## cisd2 (CDGSH iron-sulfur domain-containing protein 2) in Danio rerio [Q7T326]

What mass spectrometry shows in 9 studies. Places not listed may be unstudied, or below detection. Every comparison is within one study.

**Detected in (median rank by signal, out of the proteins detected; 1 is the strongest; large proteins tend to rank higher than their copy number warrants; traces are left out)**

- PAC2 cells [rank 1200 of 6400 (1 study)]
- sperm [rank 1300 of 4700 (1 study)]
- liver [rank 1600 of 5200 (1 study)]
- retina [rank 890 of 1300 (1 study)]
- larval trunk [rank 2000 of 5700 (1 study)]
- embryo [rank 2300 of 5700 (2 studies, 2200 to 2500)]
- larva [rank 3200 of 6000 (1 study)]
- atrium [rank 3700 of 5300 (1 study)]

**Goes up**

- day 14 (stationary phase) vs day 8 (exponential phase) [zebrafish PAC2 embryonic cell line cultured cells]: 1.7-fold (n=4)